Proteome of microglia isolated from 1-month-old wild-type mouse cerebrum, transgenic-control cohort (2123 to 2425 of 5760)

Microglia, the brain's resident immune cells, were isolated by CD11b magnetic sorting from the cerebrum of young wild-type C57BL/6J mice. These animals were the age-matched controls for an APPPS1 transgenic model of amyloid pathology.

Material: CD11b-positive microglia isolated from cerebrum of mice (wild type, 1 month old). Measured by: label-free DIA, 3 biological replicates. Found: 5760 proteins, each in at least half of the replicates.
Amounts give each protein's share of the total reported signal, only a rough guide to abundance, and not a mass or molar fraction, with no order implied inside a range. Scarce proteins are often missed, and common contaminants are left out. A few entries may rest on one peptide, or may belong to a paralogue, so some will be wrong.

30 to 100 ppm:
Gene,Name
Aagab,Alpha- and gamma-adaptin-binding protein p34
Abcd3,ATP-binding cassette sub-family D member 3
Acadsb,"Short/branched chain specific acyl-CoA dehydrogenase, mitochondrial"
Acot9,"Acyl-coenzyme A thioesterase 9, mitochondrial"
Acsf3,"Malonate--CoA ligase ACSF3, mitochondrial"
Actbl2,Beta-actin-like protein 2
Actl6a,Actin-like protein 6A
Actr8,Actin-related protein 8
Add1,Alpha-adducin
Add3,Gamma-adducin
Adi1,Acireductone dioxygenase
Afg3l2,Mitochondrial inner membrane m-AAA protease component AFG3L2
Agps,"Alkyldihydroxyacetonephosphate synthase, peroxisomal"
Aimp1,Aminoacyl tRNA synthase complex-interacting multifunctional protein 1
Aimp2,Aminoacyl tRNA synthase complex-interacting multifunctional protein 2
Alad,Delta-aminolevulinic acid dehydratase
Alg2,"Alpha-1,3/1,6-mannosyltransferase ALG2"
Anapc4,Anaphase-promoting complex subunit 4
Ap1s1,AP-1 complex subunit sigma-1A
Ap3d1,AP-3 complex subunit delta-1
Ap3m1,AP-3 complex subunit mu-1
Apobr,Apolipoprotein B receptor
Arhgap22,Rho GTPase-activating protein 22
Arhgap30,Rho GTPase-activating protein 30
Arhgef2,Rho guanine nucleotide exchange factor 2
Arhgef7,Rho guanine nucleotide exchange factor 7
Arl2,ADP-ribosylation factor-like protein 2
Armc10,Armadillo repeat-containing protein 10
Arpp19,cAMP-regulated phosphoprotein 19
Asap1,"Arf-GAP with SH3 domain, ANK repeat and PH domain-containing protein 1"
Atp5if1,"ATPase inhibitor, mitochondrial"
Atp6ap1,V-type proton ATPase subunit S1
Atp8a2,Phospholipid-transporting ATPase IB
B4galt5,"Beta-1,4-galactosyltransferase 5"
Bag6,Large proline-rich protein BAG6
Bcl2l1,Bcl-2-like protein 1
Bicd2,Protein bicaudal D homolog 2
Bmp2k,BMP-2-inducible protein kinase
Bpgm,Bisphosphoglycerate mutase
Brd4,Bromodomain-containing protein 4
C1qa,Complement C1q subcomponent subunit A
Ca1,Carbonic anhydrase 1
Cad,Multifunctional protein CAD
Calb1,Calbindin
Capn1,Calpain-1 catalytic subunit
Cbr4,3-oxoacyl-[acyl-carrier-protein] reductase
Ccdc50,Coiled-coil domain-containing protein 50
Cds2,Phosphatidate cytidylyltransferase 2
Cdv3,Protein CDV3
Cep170,Centrosomal protein of 170 kDa
Champ1,Chromosome alignment-maintaining phosphoprotein 1
Chd4,Chromodomain-helicase-DNA-binding protein 4
Chil3,Chitinase-like protein 3
Chkb,Choline/ethanolamine kinase
Ckm,Creatine kinase M-type
Clip2,CAP-Gly domain-containing linker protein 2
Cnih4,Protein cornichon homolog 4
Cnn2,Calponin-2
Cnot1,CCR4-NOT transcription complex subunit 1
Coa3,"Cytochrome c oxidase assembly factor 3 homolog, mitochondrial"
Commd7,COMM domain-containing protein 7
Cpox,"Oxygen-dependent coproporphyrinogen-III oxidase, mitochondrial"
Crot,Peroxisomal carnitine O-octanoyltransferase
Csnk2a2,Casein kinase II subunit alpha'
Ctbp2,C-terminal-binding protein 2
Ctc1,CST complex subunit CTC1
Ctps1,CTP synthase 1
Ctu1,Cytoplasmic tRNA 2-thiolation protein 1
Cul1,Cullin-1
Cyb5r1,NADH-cytochrome b5 reductase 1
Dalrd3,DALR anticodon-binding domain-containing protein 3
Dcaf8,DDB1- and CUL4-associated factor 8
Dclk1,Serine/threonine-protein kinase DCLK1
Dctn5,Dynactin subunit 5
Ddx21,Nucleolar RNA helicase 2
Dis3l2,DIS3-like exonuclease 2
Dlgap4,Disks large-associated protein 4
Dnajb1,DnaJ homolog subfamily B member 1
Dpy30,Protein dpy-30 homolog
Echdc1,Ethylmalonyl-CoA decarboxylase
Eif3m,Eukaryotic translation initiation factor 3 subunit M
Elp1,Elongator complex protein 1
Elp3,Elongator complex protein 3
Emc10,ER membrane protein complex subunit 10
Emc3,ER membrane protein complex subunit 3
Emc7,Endoplasmic reticulum membrane protein complex subunit 7
Ensa,Alpha-endosulfine
Ermp1,Endoplasmic reticulum metallopeptidase 1
Exoc4,Exocyst complex component 4
Exoc5,Exocyst complex component 5
Exog,"Nuclease EXOG, mitochondrial"
Exosc7,Exosome complex exonuclease RRP42
Fadd,FAS-associated death domain protein
Fau,Ubiquitin-like FUBI-ribosomal protein eS30 fusion protein
Fdxr,"NADPH:adrenodoxin oxidoreductase, mitochondrial"
Fez2,Fasciculation and elongation protein zeta-2
Fhl3,Four and a half LIM domains protein 3
Fuca1,Tissue alpha-L-fucosidase
Gbe1,"1,4-alpha-glucan-branching enzyme"
Gdap1,Ganglioside-induced differentiation-associated protein 1
Gfer,FAD-linked sulfhydryl oxidase ALR
Glyr1,Cytokine-like nuclear factor N-PAC
Gmip,GEM-interacting protein
Gmppa,Mannose-1-phosphate guanylyltransferase regulatory subunit alpha
Gosr2,Golgi SNAP receptor complex member 2
Gphn,Gephyrin
Grcc10,Protein C10
Gyg1,Glycogenin-1
H3c2,Histone H3.2
H6pd,GDH/6PGL endoplasmic bifunctional protein
Hccs,Holocytochrome c-type synthase
Helz2,3'-5' exoribonuclease HELZ2
Hfe,Hereditary hemochromatosis protein homolog
Hsdl2,Hydroxysteroid dehydrogenase-like protein 2
Hspa13,Heat shock 70 kDa protein 13
Hsph1,Heat shock protein 105 kDa
Htatsf1,17S U2 SnRNP complex component HTATSF1
Ier3ip1,Immediate early response 3-interacting protein 1
Ifi30,Gamma-interferon-inducible lysosomal thiol reductase
Ifngr1,Interferon gamma receptor 1
Impa2,Inositol monophosphatase 2
Itga1,Integrin alpha-1
Itgb3,Integrin beta-3
Ivns1abp,Influenza virus NS1A-binding protein homolog
Jagn1,Protein jagunal homolog 1
Jak1,Tyrosine-protein kinase JAK1
Jpt2,Jupiter microtubule associated homolog 2
Kdm2a,Lysine-specific demethylase 2A
Kpna6,Importin subunit alpha-7
Lancl1,Glutathione S-transferase LANCL1
Letmd1,LETM1 domain-containing protein 1
Lgals3,Galectin-3
Lpl,Lipoprotein lipase
Lrrc25,Leucine-rich repeat-containing protein 25
Lst1,Leukocyte-specific transcript 1 protein
Lztfl1,Leucine zipper transcription factor-like protein 1
Man2a2,Alpha-mannosidase 2x
Map1lc3a,Microtubule-associated protein 1 light chain 3 alpha
Mapkapk3,MAP kinase-activated protein kinase 3
Marchf5,E3 ubiquitin-protein ligase MARCHF5
Mccc2,"Methylcrotonoyl-CoA carboxylase beta chain, mitochondrial"
Mcur1,Mitochondrial calcium uniporter regulator 1
Mfge8,Lactadherin
Mical3,[F-actin]-monooxygenase MICAL3
Mier1,Mesoderm induction early response protein 1
Mink1,Misshapen-like kinase 1
Mon2,Protein MON2 homolog
Msra,Mitochondrial peptide methionine sulfoxide reductase
Mt-Cyb,Cytochrome b
Mtco1,Cytochrome c oxidase subunit 1
Mtfmt,"Methionyl-tRNA formyltransferase, mitochondrial"
Mtmr6,"Phosphatidylinositol-3,5-bisphosphate 3-phosphatase MTMR6"
Mtmr9,Myotubularin-related protein 9
Mtnd5,NADH-ubiquinone oxidoreductase chain 5
Mtx2,Metaxin-2
Mx1,Interferon-induced GTP-binding protein Mx1
Mybbp1a,Myb-binding protein 1A
Myo18a,Unconventional myosin-XVIIIa
Myo1c,Unconventional myosin-Ic
Naa50,N-alpha-acetyltransferase 50
Naaa,N-acylethanolamine-hydrolyzing acid amidase
Nat2,Arylamine N-acetyltransferase 2
Ndufa12,NADH dehydrogenase [ubiquinone] 1 alpha subcomplex subunit 12
Nefl,Neurofilament light polypeptide
Nfs1,Cysteine desulfurase
Niban1,Protein Niban 1
Nudt3,Diphosphoinositol polyphosphate phosphohydrolase 1
Nudt9,"ADP-ribose pyrophosphatase, mitochondrial"
Nup54,Nuclear pore complex protein Nup54
Oga,Protein O-GlcNAcase
Osbpl9,Oxysterol-binding protein-related protein 9
Osgep,tRNA N6-adenosine threonylcarbamoyltransferase
Otulin,Ubiquitin thioesterase otulin
P01803,Ig heavy chain V region AMPC1
Pals2,Protein PALS2
Pcna,Proliferating cell nuclear antigen
Pdia5,Protein disulfide-isomerase A5
Pdlim4,PDZ and LIM domain protein 4
Pds5a,Sister chromatid cohesion protein PDS5 homolog A
Pef1,Peflin
Pfdn1,Prefoldin subunit 1
Pfn2,Profilin-2
Pigk,GPI-anchor transamidase
Pik3ap1,Phosphoinositide 3-kinase adapter protein 1
Pitpnc1,Cytoplasmic phosphatidylinositol transfer protein 1
Pitrm1,"Presequence protease, mitochondrial"
Plac8,Placenta-specific gene 8 protein
Plcd1,"1-phosphatidylinositol 4,5-bisphosphate phosphodiesterase delta-1"
Plcl2,Inactive phospholipase C-like protein 2
Plxdc2,Plexin domain-containing protein 2
Pmm1,Phosphomannomutase 1
Pmpcb,Mitochondrial-processing peptidase subunit beta
Por,NADPH--cytochrome P450 reductase
Ppil1,Peptidyl-prolyl cis-trans isomerase-like 1
Ppp2cb,Serine/threonine-protein phosphatase 2A catalytic subunit beta isoform
Ppp2r5a,Serine/threonine-protein phosphatase 2A 56 kDa regulatory subunit alpha isoform
Ppp2r5e,Serine/threonine-protein phosphatase 2A 56 kDa regulatory subunit epsilon isoform
Prkab1,5'-AMP-activated protein kinase subunit beta-1
Prmt5,Protein arginine N-methyltransferase 5
Prpf3,U4/U6 small nuclear ribonucleoprotein Prp3
Prpf31,U4/U6 small nuclear ribonucleoprotein Prp31
Prpf38b,Pre-mRNA-splicing factor 38B
Prrc1,Protein PRRC1
Ptgds,Prostaglandin-H2 D-isomerase
Ptk2b,Protein-tyrosine kinase 2-beta
Ptpn23,Tyrosine-protein phosphatase non-receptor type 23
Rab2b,Ras-related protein Rab-2B
Rab3a,Ras-related protein Rab-3A
Rabac1,Prenylated Rab acceptor protein 1
Rabgap1,Rab GTPase-activating protein 1
Rad21,Double-strand-break repair protein rad21 homolog
Rasal3,RAS protein activator like-3
Rbm12,RNA-binding protein 12
Rbm14,RNA-binding protein 14
Rdh12,Retinol dehydrogenase 12
Rel,Proto-oncogene c-Rel
Reps1,RalBP1-associated Eps domain-containing protein 1
Rexo2,"Oligoribonuclease, mitochondrial"
Rnf40,E3 ubiquitin-protein ligase BRE1B
Rpl39,Large ribosomal subunit protein eL39
Rps23,Small ribosomal subunit protein uS12
Rps6kb2,Ribosomal protein S6 kinase beta-2
Rwdd1,RWD domain-containing protein 1
S100a11,Protein S100-A11
Safb,Scaffold attachment factor B1
Sart3,"Spliceosome associated factor 3, U4/U6 recycling protein"
Scamp3,Secretory carrier-associated membrane protein 3
Scfd1,Sec1 family domain-containing protein 1
Sdf4,45 kDa calcium-binding protein
Sdhd,"Succinate dehydrogenase [ubiquinone] cytochrome b small subunit, mitochondrial"
Sec22b,Vesicle-trafficking protein SEC22b
Selenof,Selenoprotein F
Septin8,Septin-8
Sh2b2,SH2B adapter protein 2
Slc15a4,Solute carrier family 15 member 4
Slc4a1,Band 3 anion transport protein
Slc4a2,Anion exchange protein 2
Slc7a5,Large neutral amino acids transporter small subunit 1
Slc9a9,Sodium/hydrogen exchanger 9
Smad3,Mothers against decapentaplegic homolog 3
Smap1,Stromal membrane-associated protein 1
Smarcc2,SWI/SNF complex subunit SMARCC2
Sms,Spermine synthase
Snapin,SNARE-associated protein Snapin
Snrnp40,U5 small nuclear ribonucleoprotein 40 kDa protein
Sowahc,Ankyrin repeat domain-containing protein SOWAHC
Sparcl1,SPARC-like protein 1
Spart,Spartin
Spata13,Spermatogenesis-associated protein 13
Srp9,Signal recognition particle 9 kDa protein
Srsf6,Serine/arginine-rich splicing factor 6
Stab1,Stabilin-1
Stk3,Serine/threonine-protein kinase 3
Strn3,Striatin-3
Stxbp5,Syntaxin-binding protein 5
Surf4,Surfeit locus protein 4
Synj2bp,Synaptojanin-2-binding protein
Tab2,TGF-beta-activated kinase 1 and MAP3K7-binding protein 2
Tbcc,Tubulin-specific chaperone C
Tbcd,Tubulin-specific chaperone D
Tcerg1,Transcription elongation regulator 1
Tfap2a,Transcription factor AP-2-alpha
Thoc2,THO complex subunit 2
Thrap3,Thyroid hormone receptor-associated protein 3
Timm17b,Mitochondrial import inner membrane translocase subunit Tim17-B
Tmed4,Transmembrane emp24 domain-containing protein 4
Tmem256,Transmembrane protein 256
Tmem63a,Mechanosensitive cation channel TMEM63A
Tmx4,Thioredoxin-related transmembrane protein 4
Tnfaip8,Tumor necrosis factor alpha-induced protein 8
Tnpo3,Transportin-3
Tpr,Nucleoprotein TPR
Trappc13,Trafficking protein particle complex subunit 13
Trappc2,Trafficking protein particle complex subunit 2
Trappc2l,Trafficking protein particle complex subunit 2-like protein
Trim25,E3 ubiquitin/ISG15 ligase TRIM25
Tst,Thiosulfate sulfurtransferase
Ttll12,Tubulin--tyrosine ligase-like protein 12
Tyrobp,TYRO protein tyrosine kinase-binding protein
Uba3,NEDD8-activating enzyme E1 catalytic subunit
Ube2g2,Ubiquitin-conjugating enzyme E2 G2
Ube2h,Ubiquitin-conjugating enzyme E2 H
Ube2j1,Ubiquitin-conjugating enzyme E2 J1
Ubr4,E3 ubiquitin-protein ligase UBR4
Ubxn1,UBX domain-containing protein 1
Uchl5,Ubiquitin carboxyl-terminal hydrolase isozyme L5
Uqcr10,Cytochrome b-c1 complex subunit 9
Urod,Uroporphyrinogen decarboxylase
Usp4,Ubiquitin carboxyl-terminal hydrolase 4
Vamp5,Vesicle-associated membrane protein 5
Vamp7,Vesicle-associated membrane protein 7
Vav2,Guanine nucleotide exchange factor VAV2
Vps37b,Vacuolar protein sorting-associated protein 37B
Vps51,Vacuolar protein sorting-associated protein 51 homolog
Vti1b,Vesicle transport through interaction with t-SNAREs homolog 1B
Wbp2,WW domain-binding protein 2
Wdr37,WD repeat-containing protein 37
Wdr45b,WD repeat domain phosphoinositide-interacting protein 3
Wdsub1,"WD repeat, SAM and U-box domain-containing protein 1"
Xpo7,Exportin-7
Ythdf3,YTH domain-containing family protein 3
Zbtb8os,Protein archease
Znf207,BUB3-interacting and GLEBS motif-containing protein ZNF207